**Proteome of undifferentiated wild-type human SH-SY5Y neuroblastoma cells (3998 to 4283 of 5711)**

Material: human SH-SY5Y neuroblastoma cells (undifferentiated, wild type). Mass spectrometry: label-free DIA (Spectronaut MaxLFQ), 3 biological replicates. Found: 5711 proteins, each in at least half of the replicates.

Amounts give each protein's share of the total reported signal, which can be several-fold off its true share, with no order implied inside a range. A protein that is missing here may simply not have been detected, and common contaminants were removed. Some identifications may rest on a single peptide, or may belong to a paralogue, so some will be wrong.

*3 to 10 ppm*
- ATP-binding cassette sub-family B member 6 (ABCB6) [Q9NP58]
- Active breakpoint cluster region-related protein (ABR) [Q12979]
- Actin, cytoplasmic 2 (ACTG1) [P63261]
- Type-1 angiotensin II receptor-associated protein (AGTRAP) [Q6RW13]
- Transcription factor Gibbin (AHDC1) [Q5TGY3]
- A-kinase anchor protein 1, mitochondrial (AKAP1) [Q92667]
- RAC-beta serine/threonine-protein kinase (AKT2) [P31751]
- Alpha-ketoglutarate-dependent dioxygenase alkB homolog 4 (ALKBH4) [Q9NXW9]
- RNA demethylase ALKBH5 (ALKBH5) [Q6P6C2]
- Anillin (ANLN) [Q9NQW6]
- Protein ARK2N (ARK2N) [Q96B23]
- Ankyrin repeat and SOCS box protein 6 (ASB6) [Q9NWX5]
- Probable bifunctional dTTP/UTP pyrophosphatase/methyltransferase protein (ASMTL) [O95671]
- ATPase family AAA domain-containing protein 2B (ATAD2B) [Q9ULI0]
- Autophagy protein 5 (ATG5) [Q9H1Y0]
- Phospholipid-transporting ATPase IG (ATP11C) [Q8NB49]
- ATP synthase F(1) complex subunit epsilon, mitochondrial (ATP5F1E/ATP5F1EP2) [P56381]
- BAG family molecular chaperone regulator 1 (BAG1) [Q99933]
- Bcl-2 homologous antagonist/killer (BAK1) [Q16611]
- BCAS3 microtubule associated cell migration factor (BCAS3) [Q9H6U6]
- D-beta-hydroxybutyrate dehydrogenase, mitochondrial (BDH1) [Q02338]
- Serine/threonine-protein kinase B-raf (BRAF) [P15056]
- BUD13 homolog (BUD13) [Q9BRD0]
- Uncharacterized protein C1orf122 (C1orf122) [Q6ZSJ8]
- C2 domain-containing protein 5 (C2CD5) [Q86YS7]
- Calcium/calmodulin-dependent protein kinase type 1 (CAMK1) [Q14012]
- Calcium/calmodulin-dependent protein kinase type II subunit gamma (CAMK2G) [Q13555]
- Soluble calcium-activated nucleotidase 1 (CANT1) [Q8WVQ1]
- Calpain-5 (CAPN5) [O15484]
- Caspase-6 (CASP6) [P55212]
- Caspase-7 (CASP7) [P55210]
- Coiled-coil and C2 domain-containing protein 1A (CC2D1A) [Q6P1N0]
- Coiled-coil domain-containing protein 167 (CCDC167) [Q9P0B6]
- Coiled-coil domain-containing protein 50 (CCDC50) [Q8IVM0]
- Coiled-coil domain-containing protein 86 (CCDC86) [Q9H6F5]
- Isoform of Q9Y3X0, Coiled-coil domain-containing protein 9 (CCDC9) [A0A2R8Y4Z8]
- Cyclin-Y (CCNY) [Q8ND76]
- CD2-associated protein (CD2AP) [Q9Y5K6]
- Cdc42 effector protein 4 (CDC42EP4) [Q9H3Q1]
- Cadherin-11 (CDH11) [P55287]
- Chromodomain Y-like protein (CDYL) [Q9Y232]
- Centrosomal protein of 131 kDa (CEP131) [Q9UPN4]
- Ceramide transfer protein (CERT1) [Q9Y5P4]
- Cytoskeleton-associated protein 2 (CKAP2) [Q8WWK9]
- Conserved oligomeric Golgi complex subunit 8 (COG8) [Q96MW5]
- Collagen alpha-2(VI) chain (COL6A2) [P12110]
- COMM domain-containing protein 10 (COMMD10) [Q9Y6G5]
- COMM domain-containing protein 3 (COMMD3) [Q9UBI1]
- COMM domain-containing protein 6 (COMMD6) [Q7Z4G1]
- Copine-2 (CPNE2) [Q96FN4]
- Cleavage and polyadenylation specificity factor subunit 4 (CPSF4) [O95639]
- Cytokine receptor-like factor 3 (CRLF3) [Q8IUI8]
- Cleavage stimulation factor subunit 2 tau variant (CSTF2T) [Q9H0L4]
- CUE domain-containing protein 2 (CUEDC2) [Q9H467]
- Coxsackievirus and adenovirus receptor (CXADR) [P78310]
- Protocadherin-16 (DCHS1) [Q96JQ0]
- Deoxycytidylate deaminase (DCTD) [P32321]
- Dynactin subunit 5 (DCTN5) [Q9BTE1]
- DET1- and DDB1-associated protein 1 (DDA1) [Q9BW61]
- Sphingolipid delta(4)-desaturase DES1 (DEGS1) [O15121]
- Deubiquitinase DESI2 (DESI2) [Q9BSY9]
- Isoform of Q15392, Delta(24)-sterol reductase (DHCR24) [A0A0A0MTI1]
- 2-oxoadipate dehydrogenase complex component E1 (DHTKD1) [Q96HY7]
- DmX-like protein 2 (DMXL2) [Q8TDJ6]
- DnaJ homolog subfamily C member 5 (DNAJC5) [Q9H3Z4]
- Dynamin-3 (DNM3) [Q9UQ16]
- Diphthine methyl ester synthase (DPH5) [Q9H2P9]
- Cytoplasmic dynein 2 heavy chain 1 (DYNC2H1) [Q8NCM8]
- Probable RNA-binding protein EIF1AD (EIF1AD) [Q8N9N8]
- Eukaryotic translation initiation factor 2D (EIF2D) [P41214]
- Eukaryotic translation initiation factor 4E type 2 (EIF4E2) [O60573]
- ELAV-like protein 3 (ELAVL3) [Q14576]
- Very long chain fatty acid elongase 5 (ELOVL5) [Q9NYP7]
- Epsin-3 (EPN3) [Q9H201]
- Endoplasmic reticulum-Golgi intermediate compartment protein 3 (ERGIC3) [Q9Y282]
- Isoform of B3KNS4, Endogenous retrovirus group K3 member 1 (ERVK3-1) [B3KNS4]
- ESF1 homolog (ESF1) [Q9H501]
- Electron transfer flavoprotein-ubiquinone oxidoreductase, mitochondrial (ETFDH) [Q16134]
- Exocyst complex component 6B (EXOC6B) [Q9Y2D4]
- Protein FAM177A1 (FAM177A1) [Q8N128]
- Filamin-binding LIM protein 1 (FBLIM1) [Q8WUP2]
- F-box only protein 7 (FBXO7) [Q9Y3I1]
- Four and a half LIM domains protein 2 (FHL2) [Q14192]
- Formin-like protein 3 (FMNL3) [Q8IVF7]
- Forkhead box protein K2 (FOXK2) [Q01167]
- tRNA (cytidine(32)/guanosine(34)-2'-O)-methyltransferase (FTSJ1) [Q9UET6]
- Galactocerebrosidase (GALC) [P54803]
- GRIP and coiled-coil domain-containing protein 2 (GCC2) [Q8IWJ2]
- Glycine cleavage system H protein, mitochondrial (GCSH) [P23434]
- ADP-ribosylation factor-binding protein GGA1 (GGA1) [Q9UJY5]
- Glycine dehydrogenase (decarboxylating), mitochondrial (GLDC) [P23378]
- mRNA export factor GLE1 (GLE1) [Q53GS7]
- Golgin subfamily A member 7 (GOLGA7) [Q7Z5G4]
- Glypican-1 (GPC1) [P35052]
- Protein GPR107 (GPR107) [Q5VW38]
- GSK3B-interacting protein (GSKIP) [Q9P0R6]
- Transcription initiation factor IIA subunit 2 (GTF2A2) [P52657]
- General transcription factor IIH subunit 2 (GTF2H2/GTF2H2C) [Q13888]
- HAUS augmin-like complex subunit 3 (HAUS3) [Q68CZ6]
- Heme-binding protein 2 (HEBP2) [Q9Y5Z4]
- Adenosine 5'-monophosphoramidase HINT3 (HINT3) [Q9NQE9]
- Huntingtin-interacting protein 1-related protein (HIP1R) [O75146]
- Protein HIRA (HIRA) [P54198]
- Homeobox-containing protein 1 (HMBOX1) [Q6NT76]
- Heat shock factor protein 1 (HSF1) [Q00613]
- Protein-S-isoprenylcysteine O-methyltransferase (ICMT) [O60725]
- Immediate early response 3-interacting protein 1 (IER3IP1) [Q9Y5U9]
- Interferon-induced protein with tetratricopeptide repeats 5 (IFIT5) [Q13325]
- Inhibitor of growth protein 1 (ING1) [Q9UK53]
- Isoform of Q12912, Inositol 1,4,5-triphosphate receptor-associated 2 (IRAG2) [A0A1B0GU45]
- Inositol-tetrakisphosphate 1-kinase (ITPK1) [Q13572]
- Kelch repeat and BTB domain-containing protein 2 (KBTBD2) [Q8IY47]
- Voltage-gated inwardly rectifying potassium channel KCNH2 (KCNH2) [Q12809]
- 3-ketodihydrosphingosine reductase (KDSR) [Q06136]
- Kelch-like ECH-associated protein 1 (KEAP1) [Q14145]
- Kinesin-associated protein 3 (KIFAP3) [Q92845]
- Krueppel-like factor 12 (KLF12) [Q9Y4X4]
- Dolichyl-diphosphooligosaccharide--protein glycosyltransferase subunit KCP2 (KRTCAP2) [Q8N6L1]
- Trans-3-hydroxy-L-proline dehydratase (L3HYPDH) [Q96EM0]
- Endoribonuclease LACTB2 (LACTB2) [Q53H82]
- Lysosome-associated membrane glycoprotein 2 (LAMP2) [P13473]
- tRNA wybutosine-synthesizing protein 4 (LCMT2) [O60294]
- Lysosomal acid lipase/cholesteryl ester hydrolase (LIPA) [P38571]
- LIX1-like protein (LIX1L) [Q8IVB5]
- Lipase maturation factor 2 (LMF2) [Q9BU23]
- Leucine-rich repeat and calponin homology domain-containing protein 2 (LRCH2) [Q5VUJ6]
- Leucine-rich repeat and calponin homology domain-containing protein 4 (LRCH4) [O75427]
- Leucine-rich repeat-containing protein 41 (LRRC41) [Q15345]
- Volume-regulated anion channel subunit LRRC8A (LRRC8A) [Q8IWT6]
- LYR motif-containing protein 2 (LYRM2) [Q9NU23]
- Endoplasmic reticulum mannosyl-oligosaccharide 1,2-alpha-mannosidase (MAN1B1) [Q9UKM7]
- Mitogen-activated protein kinase kinase kinase 7 (MAP3K7) [O43318]
- Mitogen-activated protein kinase 8 (MAPK8) [P45983]
- MAP/microtubule affinity-regulating kinase 4 (MARK4) [Q96L34]
- MTOR-associated protein MEAK7 (MEAK7) [Q6P9B6]
- Mediator of RNA polymerase II transcription subunit 14 (MED14) [O60244]
- Homeobox protein Meis1 (MEIS1) [O00470]
- tRNA N(3)-cytidine methyltransferase METTL2B (METTL2B) [Q6P1Q9]
- Mitochondrial ribosome and complex I assembly factor AltMIEF1 (MIEF1) [L0R8F8]
- MORF4 family-associated protein 1 (MRFAP1) [Q9Y605]
- rRNA methyltransferase 1, mitochondrial (MRM1) [Q6IN84]
- Large ribosomal subunit protein mL55 (MRPL55) [Q7Z7F7]
- Large ribosomal subunit protein mL63 (MRPL57) [Q9BQC6]
- Small ribosomal subunit protein uS12m (MRPS12) [O15235]
- Myocardin-related transcription factor B (MRTFB) [Q9ULH7]
- NADH-ubiquinone oxidoreductase chain 5 (MT-ND5) [P03915]
- Mitochondrial fission process protein 1 (MTFP1) [Q9UDX5]
- Myotubularin-related protein 9 (MTMR9) [Q96QG7]
- Diphosphomevalonate decarboxylase (MVD) [P53602]
- E3 ubiquitin-protein ligase MYCBP2 (MYCBP2) [O75592]
- Myeloid differentiation primary response protein MyD88 (MYD88) [Q99836]
- Unconventional myosin-Va (MYO5A) [Q9Y4I1]
- N-alpha-acetyltransferase 20 (NAA20) [P61599]
- NAC-alpha domain-containing protein 1 (NACAD) [O15069]
- NADH dehydrogenase [ubiquinone] 1 alpha subcomplex subunit 3 (NDUFA3) [O95167]
- NADH dehydrogenase [ubiquinone] 1 beta subcomplex subunit 7 (NDUFB7) [P17568]
- E3 ubiquitin-protein ligase NEDD4 (NEDD4) [P46934]
- Sialidase-1 (NEU1) [Q99519]
- Nuclear factor 1 C-type (NFIC) [P08651]
- Cysteine desulfurase (NFS1) [Q9Y697]
- Nuclear transcription factor Y subunit alpha (NFYA) [P23511]
- Na(+)/H(+) exchange regulatory cofactor NHE-RF2 (NHERF2) [Q15599]
- 60S ribosome subunit biogenesis protein NIP7 homolog (NIP7) [Q9Y221]
- Nitric oxide-associated protein 1 (NOA1) [Q8NC60]
- BOS complex subunit NOMO1 (NOMO1) [Q15155]
- Ribosome biogenesis protein NOP53 (NOP53) [Q9NZM5]
- NPC intracellular cholesterol transporter 1 (NPC1) [O15118]
- Non-structural maintenance of chromosomes element 1 homolog (NSMCE1) [Q8WV22]
- Non-structural maintenance of chromosomes element 4 homolog A (NSMCE4A) [Q9NXX6]
- 5'-nucleotidase domain-containing protein 3 (NT5DC3) [Q86UY8]
- Protein N-terminal asparagine amidohydrolase (NTAN1) [Q96AB6]
- NAD-capped RNA hydrolase NUDT12 (NUDT12) [Q9BQG2]
- Numb-like protein (NUMBL) [Q9Y6R0]
- Nucleoporin NUP42 (NUP42) [O15504]
- Nuclear valosin-containing protein-like (NVL) [O15381]
- Protein OS-9 (OS9) [Q13438]
- Polyadenylate-binding protein-interacting protein 2 (PAIP2) [Q9BPZ3]
- POZ-, AT hook-, and zinc finger-containing protein 1 (PATZ1) [Q9HBE1]
- E3 ubiquitin-protein ligase PDZRN3 (PDZRN3) [Q9UPQ7]
- Polyhomeotic-like protein 1 (PHC1) [P78364]
- GPI-anchor transamidase component PIGT (PIGT) [Q969N2]
- Cytoplasmic phosphatidylinositol transfer protein 1 (PITPNC1) [Q9UKF7]
- Xaa-Arg dipeptidase (PM20D2) [Q8IYS1]
- Mismatch repair endonuclease PMS2 (PMS2) [P54278]
- Probable thioesterase PNKD (PNKD) [Q8N490]
- Calcium-independent phospholipase A2-gamma (PNPLA8) [Q9NP80]
- Podocalyxin (PODXL) [O00592]
- DNA polymerase delta subunit 3 (POLD3) [Q15054]
- DNA-directed RNA polymerase I subunit RPA43 (POLR1F) [Q3B726]
- Nuclear envelope pore membrane protein POM 121C (POM121C) [A8CG34]
- Suppressor of SWI4 1 homolog (PPAN) [Q9NQ55]
- Liprin-alpha-1 (PPFIA1) [Q13136]
- Protein phosphatase 1 regulatory subunit 12C (PPP1R12C) [Q9BZL4]
- cAMP-dependent protein kinase catalytic subunit alpha (PRKACA) [P17612]
- Serine/threonine-protein kinase D2 (PRKD2) [Q9BZL6]
- Protein arginine N-methyltransferase 3 (PRMT3) [O60678]
- Protein arginine N-methyltransferase 6 (PRMT6) [Q96LA8]
- Prostaglandin reductase 1 (PTGR1) [Q14914]
- Prostaglandin G/H synthase 1 (PTGS1) [P23219]
- Pygopus homolog 2 (PYGO2) [Q9BRQ0]
- Ras-related protein Rab-27A (RAB27A) [P51159]
- Ras-related protein Rab-2B (RAB2B) [Q8WUD1]
- Ras-related protein Rab-33B (RAB33B) [Q9H082]
- Ras-related protein Rab-39A (RAB39A) [Q14964]
- Ras-related protein Rab-3A (RAB3A) [P20336]
- Guanine nucleotide exchange factor MSS4 (RABIF) [P47224]
- Ral GTPase-activating protein subunit alpha-1 (RALGAPA1) [Q6GYQ0]
- Ran-binding protein 10 (RANBP10) [Q6VN20]
- Ras-related protein Rap-2a (RAP2A) [P10114]
- Probable arginine--tRNA ligase, mitochondrial (RARS2) [Q5T160]
- Reticulocalbin-3 (RCN3) [Q96D15]
- REST corepressor 2 (RCOR2) [Q8IZ40]
- Rhomboid domain-containing protein 2 (RHBDD2) [Q6NTF9]
- Ribosomal oxygenase 2 (RIOX2) [Q8IUF8]
- Regulator of microtubule dynamics protein 3 (RMDN3) [Q96TC7]
- E3 ubiquitin-protein ligase RNF126 (RNF126) [Q9BV68]
- E3 ubiquitin-protein ligase RNF14 (RNF14) [Q9UBS8]
- Roundabout homolog 1 (ROBO1) [Q9Y6N7]
- Ribonuclease P protein subunit p25 (RPP25) [Q9BUL9]
- Ribosomal protein S6 kinase alpha-5 (RPS6KA5) [O75582]
- Ras-related GTP-binding protein B (RRAGB/RRAGA) [Q5VZM2]
- Retrotransposon Gag-like protein 8C (RTL8C) [A6ZKI3]
- Secretory carrier-associated membrane protein 2 (SCAMP2) [O15127]
- Selenocysteine lyase (SCLY) [Q96I15]
- Short coiled-coil protein (SCOC) [Q9UIL1]
- Syndecan-2 (SDC2) [P34741]
- Epimerase family protein SDR39U1 (SDR39U1) [Q9NRG7]
- Selenoprotein F (SELENOF) [O60613]
- Selenoprotein K (SELENOK) [Q9Y6D0]
- Probable helicase senataxin (SETX) [Q7Z333]
- Vesicle transport protein SFT2B (SFT2D2) [O95562]
- Serine/threonine-protein kinase SIK3 (SIK3) [Q9Y2K2]
- NAD-dependent protein deacylase sirtuin-5, mitochondrial (SIRT5) [Q9NXA8]
- Equilibrative nucleoside transporter 1 (SLC29A1) [Q99808]
- Proton-coupled zinc antiporter SLC30A1 (SLC30A1) [Q9Y6M5]
- Solute carrier family 38 member 10 (SLC38A10) [Q9HBR0]
- Zinc transporter ZIP1 (SLC39A1) [Q9NY26]
- Sodium bicarbonate cotransporter 3 (SLC4A7) [Q9Y6M7]
- Mothers against decapentaplegic homolog 5 (SMAD5) [Q99717]
- SWI/SNF-related matrix-associated actin-dependent regulator of chromatin subfamily A member 2 (SMARCA2) [P51531]
- Structural maintenance of chromosomes protein 5 (SMC5) [Q8IY18]
- Nonsense-mediated mRNA decay factor SMG8 (SMG8) [Q8ND04]
- Small integral membrane protein 15 (SMIM15) [Q7Z3B0]
- RNA polymerase II subunit A C-terminal domain phosphatase SSU72 (SSU72) [Q9NP77]
- STING ER exit protein (STEEP1) [Q9H5V9]
- Formylglycine-generating enzyme (SUMF1) [Q8NBK3]
- STAGA complex 65 subunit gamma (SUPT7L) [O94864]
- Synergin gamma (SYNRG) [Q9UMZ2]
- TGF-beta-activated kinase 1 and MAP3K7-binding protein 1 (TAB1) [Q15750]
- Transcription initiation factor TFIID subunit 6 (TAF6) [P49848]
- TAF6-like RNA polymerase II p300/CBP-associated factor-associated factor 65 kDa subunit 6L (TAF6L) [Q9Y6J9]
- Protein TASOR (TASOR) [Q9UK61]
- Transcription factor E2-alpha (TCF3) [P15923]
- Tyrosyl-DNA phosphodiesterase 1 (TDP1) [Q9NUW8]
- Transcriptional enhancer factor TEF-1 (TEAD1) [P28347]
- Telomeric repeat-binding factor 2 (TERF2) [Q15554]
- THAP domain-containing protein 11 (THAP11) [Q96EK4]
- Mitochondrial import inner membrane translocase subunit Tim10 (TIMM10) [P62072]
- TIMELESS-interacting protein (TIPIN) [Q9BVW5]
- Isoform of P55061, Bax inhibitor 1 (TMBIM6) [F8VR05]
- Transmembrane protein 115 (TMEM115) [Q12893]
- Putative divalent cation/proton antiporter TMEM165 (TMEM165) [Q9HC07]
- Transmembrane protein 184C (TMEM184C) [Q9NVA4]
- Transmembrane protein 245 (TMEM245) [Q9H330]
- Tensin-3 (TNS3) [Q68CZ2]
- TOX high mobility group box family member 4 (TOX4) [O94842]
- Trophoblast glycoprotein (TPBG) [Q13641]
- Trafficking protein particle complex subunit 9 (TRAPPC9) [Q96Q05]
- Zinc finger protein RFP (TRIM27) [P14373]
- tRNA (adenine(58)-N(1))-methyltransferase catalytic subunit TRMT61A (TRMT61A) [Q96FX7]
- Tetratricopeptide repeat protein 4 (TTC4) [O95801]
- Dolichyl-diphosphooligosaccharide--protein glycosyltransferase subunit TUSC3 (TUSC3) [Q13454]
- Thioredoxin-interacting protein (TXNIP) [Q9H3M7]
- UBX domain-containing protein 6 (UBXN6) [Q9BZV1]
- Regulator of nonsense transcripts 2 (UPF2) [Q9HAU5]
- Vesicle-associated membrane protein 4 (VAMP4) [O75379]
- Vacuolar protein sorting-associated protein 41 homolog (VPS41) [P49754]
- WASH complex subunit 3 (WASHC3) [Q9Y3C0]
- WD repeat-containing protein 13 (WDR13) [Q9H1Z4]
- Splicing factor YJU2 (YJU2) [Q9BW85]
- Zinc finger protein 148 (ZNF148) [Q9UQR1]
- Zinc finger protein 185 (ZNF185) [O15231]
- Zinc finger protein 24 (ZNF24) [P17028]
- Zinc finger protein 281 (ZNF281) [Q9Y2X9]
- Zinc finger protein 318 (ZNF318) [Q5VUA4]
- Zinc finger HIT domain-containing protein 2 (ZNHIT2) [Q9UHR6]